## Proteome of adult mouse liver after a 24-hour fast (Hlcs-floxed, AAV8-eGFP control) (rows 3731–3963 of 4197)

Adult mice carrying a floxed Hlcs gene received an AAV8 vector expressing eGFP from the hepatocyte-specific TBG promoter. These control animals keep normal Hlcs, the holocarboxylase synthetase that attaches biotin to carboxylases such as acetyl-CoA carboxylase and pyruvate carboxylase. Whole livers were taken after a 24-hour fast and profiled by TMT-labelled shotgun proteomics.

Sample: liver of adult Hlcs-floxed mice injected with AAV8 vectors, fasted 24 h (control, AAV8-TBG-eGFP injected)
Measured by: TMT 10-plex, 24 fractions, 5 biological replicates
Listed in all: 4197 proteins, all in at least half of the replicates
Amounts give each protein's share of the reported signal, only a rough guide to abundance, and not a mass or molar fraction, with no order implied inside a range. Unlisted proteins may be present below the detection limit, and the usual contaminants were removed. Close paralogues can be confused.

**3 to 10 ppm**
A2m, Alpha-2-macroglobulin-P
Abcb6, ATP-binding cassette sub-family B member 6
Abcd1, ATP-binding cassette sub-family D member 1
Abhd16a, Phosphatidylserine lipase ABHD16A
Abhd5, 1-acylglycerol-3-phosphate O-acyltransferase ABHD5
Abraxas2, BRISC complex subunit Abraxas 2
Accs, 1-aminocyclopropane-1-carboxylate synthase-like protein 1
Acot3, Acyl-coenzyme A thioesterase 3
Actbl2, Beta-actin-like protein 2
Acyp2, Acylphosphatase-2
Ago1, Protein argonaute-1
Anks1, ankyrin repeat and SAM domain-containing protein 1A isoform 1
Apcs, Serum amyloid P-component
Apoc3, apolipoprotein C-III isoform a
Aqr, RNA helicase aquarius
Ascc3, Activating signal cointegrator 1 complex subunit 3
Atrx, Transcriptional regulator ATRX
Atxn3, Ataxin-3
Babam2, BRISC and BRCA1-A complex member 2
Bmpr2, Bone morphogenetic protein receptor type-2
Brd2, bromodomain-containing protein 2 isoform X1
Brd4, bromodomain-containing protein 4 isoform X1
Cd34, Hematopoietic progenitor cell antigen CD34
Cdc5l, Cell division cycle 5-like protein
Cdhr5, Cadherin-related family member 5
Cfap298, Cilia- and flagella-associated protein 298
Cfhr4, complement factor H-related protein C isoform 1 precursor
Chil4, Chitinase-like protein 4
Cnot10, CCR4-NOT transcription complex subunit 10
Col1a1, Collagen alpha-1(I) chain
Cox15, Heme A synthase COX15
Cox7a1, cytochrome c oxidase subunit 7A1, mitochondrial isoform X1
Cpsf7, Cleavage and polyadenylation specificity factor subunit 7
Crnkl1, Crooked neck-like protein 1
Csl, citrate synthase-like protein
Cstf2, Cleavage stimulation factor subunit 2
Ctdp1, RNA polymerase II subunit A C-terminal domain phosphatase
Ctnna2, Catenin alpha-2
Cyp4a29, cytochrome P450, family 4, subfamily a, polypeptide 29
Dhx38, pre-mRNA-splicing factor ATP-dependent RNA helicase PRP16
Dhx58, ATP-dependent RNA helicase DHX58
Dnajc10, DnaJ homolog subfamily C member 10
Dpm1, Dolichol-phosphate mannosyltransferase subunit 1
Dtymk, Thymidylate kinase
Dus2, tRNA-dihydrouridine(20) synthase [NAD(P)+]-like
Ears2, Nondiscriminating glutamyl-tRNA synthetase EARS2, mitochondrial
Ecd, Protein ecdysoneless homolog
Eef1a2, Elongation factor 1-alpha 2
Exosc4, Exosome complex component RRP41
Exosc9, Exosome complex component RRP45
Fam50a, Protein FAM50A
Fcgbp, IgGFc-binding protein precursor
Fhip2a, FHF complex subunit HOOK interacting protein 2A
Flot1, Flotillin-1
Flt4, Vascular endothelial growth factor receptor 3
Fpgs, Folylpolyglutamate synthase, mitochondrial
Galnt2, Polypeptide N-acetylgalactosaminyltransferase 2
Gipc1, PDZ domain-containing protein GIPC1
Grwd1, Glutamate-rich WD repeat-containing protein 1
Hnf1a, Hepatocyte nuclear factor 1-alpha
Htt, huntingtin
Hycc2, Hyccin 2
Ikbkb, inhibitor of nuclear factor kappa-B kinase subunit beta isoform 1
Itga6, Integrin alpha-6
Itgav, Integrin alpha-V
Itpr2, Inositol 1,4,5-trisphosphate-gated calcium channel ITPR2
Kank2, KN motif and ankyrin repeat domain-containing protein 2
Kpna4, Importin subunit alpha-3
Lemd2, LEM domain-containing protein 2
Lmf1, Lipase maturation factor 1
Ltbr, Tumor necrosis factor receptor superfamily member 3
Maea, E3 ubiquitin-protein transferase MAEA
Map7d1, MAP7 domain-containing protein 1
March5, E3 ubiquitin-protein ligase MARCHF5 isoform 4
Mbnl2, muscleblind-like protein 2 isoform X1
Mif4gd, MIF4G domain-containing protein
Mtif3, Translation initiation factor IF-3, mitochondrial
Mtmr9, Myotubularin-related protein 9
Mtpap, Poly(A) RNA polymerase, mitochondrial
Mtrr, Methionine synthase reductase
Mup5, Major urinary protein 5
Myef2, myelin expression factor 2 isoform X1
Myl3, Myosin light chain 3
N4bp2l1, NEDD4-binding protein 2-like 1
Naa10, N-alpha-acetyltransferase 10
Naa16, N-alpha-acetyltransferase 16, NatA auxiliary subunit
Nars2, Asparaginyl-tRNA synthetase
Nat8f5, Probable N-acetyltransferase family 8 member 5
Ndrg3, protein NDRG3 isoform X1
Neo1, Neogenin
Nfic, Nuclear factor 1 C-type
Nfkbib, NF-kappa-B inhibitor beta
Nfxl1, NF-X1-type zinc finger protein NFXL1 isoform X1
NP_001229937.1, collagen alpha-3(VI) chain isoform 1 precursor
NP_001342127.1, nuclear inhibitor of protein phosphatase 1 isoform 3
NP_001344001.1, tumor protein D52 isoform 6
NP_001346340.1, H/ACA ribonucleoprotein complex subunit DKC1 isoform 1
NP_001347549.1, DENN domain-containing protein 10 isoform 4
NP_001347863.1, nucleoporin SEH1 isoform c
NP_001360889.1, tumor protein D54 isoform i
NP_001365764.1, dnaJ homolog subfamily B member 6 isoform f
NP_001366339.1, vacuolar protein sorting-associated protein 52 homolog isoform 4
Nrp1, Neuropilin-1
Nudcd3, NudC domain-containing protein 3
Nup155, Nuclear pore complex protein Nup155
Nup58, Nucleoporin p58/p45
Paf1, RNA polymerase II-associated factor 1 homolog
Pck2, Phosphoenolpyruvate carboxykinase [GTP], mitochondrial
Pdcl, Phosducin-like protein
Pde12, 2',5'-phosphodiesterase 12
Pex3, Peroxisomal biogenesis factor 3
Pgcka1, PDCD10 and GCKIII kinases-associated protein 1
Phactr4, Phosphatase and actin regulator 4
Plek, Pleckstrin
Plrg1, Pleiotropic regulator 1
Pmvk, Phosphomevalonate kinase
Pnkd, Probable thioesterase PNKD
Poglut3, Protein O-glucosyltransferase 3
Pop1, ribonucleases P/MRP protein subunit POP1 isoform 1
Ppm1l, Protein phosphatase 1L
Ppp2r2d, Serine/threonine-protein phosphatase 2A 55 kDa regulatory subunit B delta isoform
Pptc7, Protein phosphatase PTC7 homolog
Ppwd1, Peptidylprolyl isomerase domain and WD repeat-containing protein 1
Prkab1, 5'-AMP-activated protein kinase subunit beta-1
Prpf39, pre-mRNA-processing factor 39 isoform 1
Pygm, Glycogen phosphorylase, muscle form
Rab13, Ras-related protein Rab-13
Rab43, Ras-related protein Rab-43
Rabggtb, Geranylgeranyl transferase type-2 subunit beta
Rabl6, Rab-like protein 6
Ralbp1, RalA-binding protein 1
Rbck1, RanBP-type and C3HC4-type zinc finger-containing protein 1
Rchy1, RING finger and CHY zinc finger domain-containing protein 1
Ripk1, Receptor-interacting serine/threonine-protein kinase 1
Rnf113a2, ring finger protein 113A2
Rnf5, E3 ubiquitin-protein ligase RNF5
Rpia, Ribose-5-phosphate isomerase
Rragb, Ras-related GTP-binding protein B
Rtn1, Reticulon-1
Rufy1, RUN and FYVE domain-containing protein 1
Scfd2, Sec1 family domain-containing protein 2
Sdcbp, syntenin-1 isoform X1
Sdhc, Succinate dehydrogenase cytochrome b560 subunit, mitochondrial
Septin14, Septin-14
Sgk2, Serine/threonine-protein kinase Sgk2
Sil1, Nucleotide exchange factor SIL1
Slc25a25, Mitochondrial adenyl nucleotide antiporter SLC25A25
Smad2, Mothers against decapentaplegic homolog 2
Smarcb1, SWI/SNF-related matrix-associated actin-dependent regulator of chromatin subfamily B member 1
Smpd1, Sphingomyelin phosphodiesterase
Srpk1, SRSF protein kinase 1
Stab1, stabilin-1 precursor
Stk3, Serine/threonine-protein kinase 3
Stx16, Syntaxin-16
Sumo2, Small ubiquitin-related modifier 2
Sumo3, Small ubiquitin-related modifier 3
Syncrip, Heterogeneous nuclear ribonucleoprotein Q
Taok1, Serine/threonine-protein kinase TAO1
Tbc1d17, TBC1 domain family member 17
Tfrc, Transferrin receptor protein 1
Thbd, Thrombomodulin
Tle5, TLE family member 5
Tm9sf1, Transmembrane 9 superfamily member 1
Tmem176b, Transmembrane protein 176B
Tmem51, Transmembrane protein 51
Tns3, tensin-3 isoform X1
Top3b, DNA topoisomerase 3-beta-1
Tram2, Translocating chain-associated membrane protein 2
Trim56, E3 ubiquitin-protein ligase TRIM56
Tsen2, tRNA-splicing endonuclease subunit Sen2
Tuba8, Tubulin alpha-8 chain
Tubb1, Tubulin beta-1 chain
Tysnd1, Peroxisomal leader peptide-processing protease
Wdr91, WD repeat-containing protein 91
Wwp2, NEDD4-like E3 ubiquitin-protein ligase WWP2
XP_006496385.1, ras-associated and pleckstrin homology domains-containing protein 1 isoform X1
XP_006501782.1, guanylate-binding protein 4 isoform X1
XP_006504447.1, general transcription factor II-I isoform X1
XP_006504735.1, sorting nexin-8 isoform X1
XP_006505408.3, caldesmon isoform X1
XP_006507232.1, nuclear mitotic apparatus protein 1 isoform X1
XP_006513541.1, ubiquitin-conjugating enzyme E2 D1 isoform X1
XP_006514688.1, aftiphilin isoform X1
XP_006517137.1, centrin-3 isoform X1
XP_006521983.1, pleckstrin homology-like domain family B member 2 isoform X1
XP_006524264.1, tetratricopeptide repeat protein 7A isoform X1
XP_006524936.1, pre-mRNA-splicing factor ATP-dependent RNA helicase DHX16 isoform X1
XP_006526433.1, E3 ubiquitin-protein ligase NEDD4-like isoform X7
XP_006528400.1, protein YIPF6 isoform X1
XP_006534114.1, replication protein A 70 kDa DNA-binding subunit isoform X1
XP_006534988.1, guanylate binding protein family, member 9 isoform X2
XP_006535674.1, 5'-AMP-activated protein kinase subunit gamma-2 isoform X1
XP_006538520.1, phosphatase and actin regulator 4 isoform X2
XP_006538600.1, eyes absent homolog 3 isoform X1
XP_006538970.1, protein 4.1 isoform X13
XP_006541566.1, THO complex subunit 2 isoform X1
XP_011236956.1, E3 ubiquitin-protein ligase TRIP12 isoform X1
XP_011238310.1, extracellular matrix protein 1 isoform X2
XP_011238911.1, uncharacterized protein C1orf122 homolog isoform X1
XP_011239436.1, serine/threonine-protein kinase B-raf isoform X1
XP_011240687.1, serine-protein kinase ATM isoform X1
XP_011241116.1, unconventional myosin-Ie isoform X1
XP_011241983.1, EH domain-binding protein 1 isoform X1
XP_011242297.1, enhancer of rudimentary homolog isoform X1
XP_011243842.1, protein MTSS 1 isoform X1
XP_011245030.1, S1 RNA-binding domain-containing protein 1 isoform X1
XP_017174938.1, extracellular matrix protein 1 isoform X1
XP_017176484.1, electrogenic sodium bicarbonate cotransporter 1 isoform X2
XP_030102186.1, kynurenine formamidase isoform X6
XP_030106794.1, interferon-inducible double-stranded RNA-dependent protein kinase activator A isoform X1
XP_036009413.1, A-kinase anchor protein 13 isoform X1
XP_036009672.1, protein Hook homolog 2 isoform X2
XP_036009863.1, FH1/FH2 domain-containing protein 1 isoform X1
XP_036009954.1, homer protein homolog 3 isoform X3
XP_036010996.1, golgin subfamily A member 4 isoform X1
XP_036011263.1, phosphoinositide 3-kinase regulatory subunit 4 isoform X1
XP_036014153.1, chromobox protein homolog 3-like
XP_036014334.1, dematin isoform X1
XP_036015788.1, large subunit GTPase 1 homolog isoform X1
XP_036017287.1, phosphofurin acidic cluster sorting protein 1 isoform X1
XP_036017606.1, pyridine nucleotide-disulfide oxidoreductase domain-containing protein 2 isoform X1
XP_036018062.1, 40S ribosomal protein S12-like
XP_036020037.1, protein 4.1 isoform X14
XP_036020183.1, ubiquitin conjugation factor E4 B isoform X1
XP_036021853.1, F-actin-monooxygenase MICAL3 isoform X1
Xrcc4, DNA repair protein XRCC4
Ythdf1, YTH domain-containing family protein 1
Zbp1, Z-DNA-binding protein 1 isoform 1
Zc3h7a, zinc finger CCCH domain-containing protein 7A
Zfpl1, Zinc finger protein-like 1
Znf512, Zinc finger protein 512
Znf598, E3 ubiquitin-protein ligase ZNF598
Zng1, Zinc-regulated GTPase metalloprotein activator 1